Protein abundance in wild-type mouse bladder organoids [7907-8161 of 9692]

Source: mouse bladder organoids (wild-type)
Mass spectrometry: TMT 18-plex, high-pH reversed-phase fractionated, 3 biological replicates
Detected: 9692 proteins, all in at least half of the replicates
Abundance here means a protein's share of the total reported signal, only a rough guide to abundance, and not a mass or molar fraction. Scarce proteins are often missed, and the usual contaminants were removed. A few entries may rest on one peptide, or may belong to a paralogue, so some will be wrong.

gene	protein id	amount (ppm)
Tmem132a	Q922P8	3.1
Gjb2	Q00977	3.1
Stk35	Q80ZW0	3.1
Polr2i	P60898	3.1
Rd3	Q8BRE0	3.1
Slc44a4	Q91VA1	3
Atp23	G3UW46	3
Atxn7l2	B7ZCC3	3
Zrsr2	Q62377	3
Dram2	Q9CR48	3
Pkmyt1	Q9ESG9	3
Alg6	A2BDX8	3
Rnf146	A0A1L1SSN4	3
Epha7	A2BDQ4	3
Wdcp	A0A1Y7VJP4	3
Olfr657	Q7TRP7	3
Bub1	A2APR8	3
Sik1	Q60670	3
Maskbp3	F6RUI8	3
Txndc15	Q6P6J9	3
Zfp444	Q3TDV8	3
Slc35f6	A0A0G2JEG3	3
Efcab2	Q9CQ46	3
Dhdds	A3KGL2	3
Cnrip1	F7C0H6	3
Tpst2	O88856	3
Tspan7	Q62283	3
Gm17555	F6U8B9	3
Sec22a	Q8BH47	3
Zkscan8	Q8BSL0	3
Btbd8	D3YUB6	3
Adprhl1	A0A0N4SVK8	3
Dgkd	E9PUQ8	2.9
Tmem40	E9QN39	2.9
Npl	Q9DCJ9	2.9
Kbtbd7	G5E8C2	2.9
Irs2	P81122	2.9
Mindy4	Q3UQI9	2.9
Adcy3	Q8VHH7	2.9
Tmprss11d	Q8VHK8	2.9
Hmgn1	A0A3B2W3M7	2.9
Mfsd2a	Q9DA75	2.9
Rgs19	B7ZCT1	2.9
Nkpd1	A0A1L1SVH6	2.9
Ndufa11	Q9D8B4	2.9
Lsm5	P62322	2.9
Tcf20	Q9EPQ8	2.9
Amt	Q8CFA2	2.9
Sapcd2	Q9D818	2.9
Amz2	B1AT60	2.9
Zbtb7c	Q8VCZ7	2.9
Jak2	Q62120	2.9
Zbtb43	Q9DAI4	2.9
Zdhhc16	Q9ESG8	2.9
Nin	A0A1Y7VNC5	2.9
Zfp827	G5E8U2	2.9
Lysmd3	Q99LE3	2.9
Fam210b	Q9D8B6	2.9
Maff	O54791	2.9
Exoc6	A0A5F8MP92	2.9
Nxt1	Q9QZV9	2.9
Lrp8	A0A571BE80	2.9
Adgra3	Q7TT36	2.9
Grhl3	Q5FWH3	2.9
Aasdh	Q80WC9	2.9
Ankrd12	G5E893	2.9
Metap1d	Q9CPW9	2.9
Znf568	E9PYI1	2.9
Tenm3	G3X907	2.9
Ccser1	Q8C0C4	2.9
Areg	P31955	2.9
Hyal2	A0A0A6YX37	2.8
Bcl3	Q9Z2F6	2.8
Cldn3	Q9Z0G9	2.8
Ss18l2	A0A1L1SQU5	2.8
Tfeb	Q9R210	2.8
Srp54c	E9PXC0	2.8
Edaradd	Q5D0F1	2.8
Spire1	A0A5H1ZRL1	2.8
Bmp7	P23359	2.8
Zmat3	B9EI21	2.8
Kdm7a	Q3UWM4	2.8
Olfr204	E9Q8M0	2.8
Ablim3	Q69ZX8	2.8
G0s2	Q61585	2.8
Cox11	Q6P8I6	2.8
Tada2a	Q8CHV6	2.8
Gtf2h5	Q8K2X8	2.8
Prrg2	A0A1B0GSY3	2.8
Hoxa9	P09631	2.8
Bbs7	Q8K2G4	2.8
Fancl	Q9CR14	2.8
Galnt10	Q6P9S7	2.8
Frmpd1	A2AKB4	2.8
Sac3d1	G5E8Q7	2.8
Chchd1	Q9CQA6	2.8
Tmem127	G3UXI2	2.8
Sys1	Q78S06	2.8
Naa40	A0A494B9D7	2.8
Slc38a9	Q8BGD6	2.8
Snrnp48	Q9D361	2.8
Cyp21	P03940	2.8
Ctnna2	E0CXB9	2.8
Fbxw7	Q8VBV4	2.8
Plekha3	Q9ERS4	2.8
Ccdc28a	Q3UFK1	2.8
Tram2	Q924Z5	2.8
Zmynd11	Q8BJZ0	2.8
Macroh2a2	Q8CCK0	2.8
Rbm43	Q99J64	2.8
Asah2	B7ZN55	2.8
Cyria	Q8BHZ0	2.8
Pbld2	Q9CXN7	2.8
Myo15a	Q9QZZ4	2.8
Itfg2	Q91WI7	2.8
Tigd2	Q0VBL1	2.8
Sytl5	Q80T23	2.8
Wif1	Q9WUA1	2.8
Ccnq	Q8QZR8	2.8
Mtrfr	Q80VP5	2.8
Pkn3	Q8K045	2.8
Tnfrsf1a	P25118	2.8
Ormdl3	Q9CPZ6	2.8
Hnf1b	P27889	2.7
Zfp84	Q9D654	2.7
Mettl5	Q8K1A0	2.7
Ppm1h	Q3UYC0	2.7
Heca	Q3V1N5	2.7
Immp2l	Q8BPT6	2.7
Dnah5	Q8VHE6	2.7
Vars	G3UZX1	2.7
Foxa1	P35582	2.7
Nhej1	Q3KNJ2	2.7
Eef1akmt4	P0DPE0	2.7
Rdm1	F6W1D5	2.7
Acvr1	P37172	2.7
Cp	G3X8Q5	2.7
Cetn4	Q8K4K1	2.7
Pcdh15	A0A0A6YY17	2.7
Sema3f	O88632	2.7
Zbtb38	Q3LR78	2.7
Snx19	Q6P4T1	2.7
Slc29a1	Q9JIM1	2.7
Wasf1	Q8R5H6	2.7
Armh1	E9Q963	2.7
Dnajc12	Q9R022	2.7
Arl6ip6	Q8BH07	2.7
Rcan1	Q9JHG6	2.7
Odf2	A3KGV1	2.7
Mpzl3	Q3V3F6	2.7
Snx10	D3YW62	2.7
Msx2	Q03358	2.7
Ccnyl1	D3YUJ3	2.7
Thap11	Q9JJD0	2.7
Vmn1r168	K7N6B6	2.7
Fbxo33	Q8VE08	2.6
Clca1	Q9D7Z6	2.6
Dynlt5	A0A1Y7VP38	2.6
Mmadhc	A2AQT7	2.6
B4galt7	D3Z065	2.6
Rbm48	H9H9R8	2.6
Akap7	Q7TN79	2.6
Tnfrsf22	Q9ER62	2.6
Ski	B1AUF1	2.6
Flvcr1	B2RXV4	2.6
Rilpl2	Q99LE1	2.6
Lrr1	D3YY91	2.6
Rmi1	Q9D4G9	2.6
Bbs4	Q8C1Z7	2.6
Arrb1	J3QNU6	2.6
Cachd1	Q6PDJ1	2.6
Pcgf5	Q3UK78	2.6
Hbegf	Q06186	2.6
Jmjd8	F6Q269	2.6
Tmem184a	Q3UFJ6	2.6
Serpinb3a	G3X9V8	2.6
Zfp691	A2A7P4	2.6
Zmym5	Q3U2E2	2.6
Zfp87	Q8K2A4	2.6
Tubb3	Q9ERD7	2.6
Retreg1	Q8VE91	2.6
Slc39a1	Q9QZ03	2.6
Ammecr1l	A0A3Q4EHL9	2.6
Mycn	P03966	2.6
Pnrc1	Q3TWH3	2.6
Nfe2l1	Q61985	2.6
Fam222b	E9PXL0	2.6
Tnxb	O35452	2.6
Zxdb	A2CE44	2.6
Mthfs	Q9D110	2.6
Slc19a2	Q9EQN9	2.6
Fermt2	Q8CIB5	2.6
Prelid3b	B0QZU2	2.6
Atf6b	G3UX19	2.6
Dcp1b	B9EIX0	2.5
Simc1	E9Q6E9	2.5
Foxj2	Q9ES18	2.5
Rc3h2	A2AVP4	2.5
Vcam1	P29533	2.5
Cdt1	Q8R4E9	2.5
Gpr39	Q5U431	2.5
Mtf1	Q07243	2.5
Nap1l2	P51860	2.5
Marveld1	V9GXP6	2.5
Olfr1511	E9PWU0	2.5
Esco2	Q8CIB9	2.5
Acd	Q5EE38	2.5
Pgcka1	Q99K99	2.5
Zfpm1	O35615	2.5
Ngfr	Q9Z0W1	2.5
Airim	Q499E6	2.5
Bcl2l11	O54918	2.5
Mfsd8	Q8BH31	2.5
Mtrf1	Q8K126	2.5
Dmd	P11531	2.5
Psmb8	P28063	2.5
Peli1	Q8C669	2.5
Slc17a5	Q8BN82	2.5
Shisa6	Q3UH99	2.5
Sec16b	F6Q2Y9	2.5
Nrbp2	A0A0R4J002	2.5
Supt4h1a	P63271	2.5
Tmem222	Q8BVA2	2.5
Pfn3	Q9DAD6	2.5
Zc3h12c	Q5DTV4	2.5
Cchcr1	Q8K2I2	2.5
Ndufaf6	A2AIL4	2.5
Rubcn	Q80U62	2.5
Cpsf4	B2LVG5	2.5
Pdss1	Q33DR2	2.5
Cdca7	Q9D0M2	2.5
Tnfsf9	P41274	2.5
Uspl1	D6RI24	2.5
Nsun3	Q8CCT7	2.5
Zfp768	A0A0U1RNU4	2.5
Msantd4	Q91YU3	2.5
Cdc42se2	Q8BGH7	2.5
Bmpr1a	P36895	2.5
Bora	Q8BS90	2.5
Kank3	Q9Z1P7	2.5
Cln3	Q61124	2.5
Zfp282	E9PVC2	2.4
Flrt2	Q8BLU0	2.4
Ces2f	Q08ED5	2.4
Clk1	P22518	2.4
Cdr2	P97817	2.4
Moap1	Q9ERH6	2.4
Pcp2	A0A140LHG1	2.4
Inhba	Q04998	2.4
Usp20	Q8C6M1	2.4
Ss18	A0A3Q4EGQ6	2.4
Unc5b	Q8K1S3	2.4
Synj2bp	Q9D6K5	2.4
Fv1	P70213	2.4
Nfe2l3	Q9WTM4	2.4